## UGP2 (UTP--glucose-1-phosphate uridylyltransferase) in Bos taurus

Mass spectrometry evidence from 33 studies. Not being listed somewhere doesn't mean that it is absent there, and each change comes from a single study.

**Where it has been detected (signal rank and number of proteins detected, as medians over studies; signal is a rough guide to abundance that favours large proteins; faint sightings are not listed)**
- embryo [#150 of 1700 (1 study)]
- 8-12 cell embryo [#170 of 1600 (1 study)]
- milk somatic cells [#190 of 1500 (1 study)]
- skeletal muscle [#130 of 580 (2 studies, 130 to 140)]
- rumen epithelium [#310 of 3000 (1 study)]
- testis [#380 of 4400 (1 study)]
- submandibular gland [#340 of 3100 (1 study)]
- 4-6 cell embryo [#250 of 1600 (1 study)]
- oocytes [#170 of 700 (2 studies, 130 to 200)]
- longissimus thoracis muscle [#160 of 600 (1 study)]
- soft palate epithelial cells (Bos taurus with Foot-and-mouth disease virus) [#320 of 2400 (1 study)]
- cerebral cortex [#260 of 1200 (1 study)]
- endometrial epithelial cells [#320 of 1700 (1 study)]
- arcuate nucleus [#620 of 4300 (1 study)]
- kidney [#720 of 5200 (1 study)]
- granulosa cells [#840 of 4100 (1 study)]
- blastocyst [#650 of 2200 (2 studies, 600 to 700)]
- myoblasts [#1100 of 4800 (1 study)]
- MDBK cells [#910 of 3100 (1 study)]
- sperm [#730 of 1700 (3 studies, 590 to 850)]
- anterior pituitary [#1100 of 3800 (1 study)]
- MDBK cells (Bos taurus with Caprine alphaherpesvirus 1) [#1000 of 3100 (1 study)]
- vitreous humor [#670 of 1200 (1 study)]
- peripheral blood lymphocytes [#890 of 1900 (1 study)]
- corpus luteum [#880 of 1700 (1 study)]
- cumulus cells [#1500 of 2100 (1 study)]

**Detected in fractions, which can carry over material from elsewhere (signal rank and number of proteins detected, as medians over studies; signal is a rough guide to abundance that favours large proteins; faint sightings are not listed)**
- liver, membranes [#39 of 1000 (1 study)]
- fetal bovine serum, small extracellular vesicles [#70 of 800 (1 study)]
- articular cartilage, culture medium [#74 of 470 (1 study)]
- seminal plasma, extracellular vesicles [#280 of 1800 (1 study)]
- lens cortex, insoluble fraction [#370 of 1200 (1 study)]
- ovarian medulla, decellularized extracellular matrix [#550 of 2200 (1 study)]
- oviduct, decellularized extracellular matrix [#720 of 2500 (1 study)]

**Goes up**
- conventional differentiation medium vs undifferentiated myoblasts in myoblast medium, in primary bovine myoblast lines derived from skeletal muscle and expanded in culture: 1.5-fold (n=2)

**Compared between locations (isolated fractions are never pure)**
- outer cortex region 2 vs inner cortex, in insoluble fraction of lens cortex fiber cells from bovine lenses: 1.9-fold lower (n=4)